## Sus scrofa PLCD4, phospholipase C delta 4 [ENSSSCP00000017155.3]

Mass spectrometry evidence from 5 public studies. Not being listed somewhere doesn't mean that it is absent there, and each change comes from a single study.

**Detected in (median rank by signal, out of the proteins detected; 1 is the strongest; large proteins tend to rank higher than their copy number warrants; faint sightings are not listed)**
  sperm — no. 470 of 1500 (2 studies, 220 to 720)
  sperm — no. 720 of 1700 (1 study)
  skeletal muscle — no. 1200 of 3000 (1 study)
  longissimus dorsi muscle — no. 2400 of 5100 (1 study)

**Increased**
  longissimus dorsi muscle of large-body Lijiang pigs | 6 months vs 0 months old, large-body Lijiang pigs | 4.1x (n=3)
  longissimus dorsi muscle of small-body Lijiang pigs | 6 months vs 0 months old, small-body Lijiang pigs | 3.6x (n=3)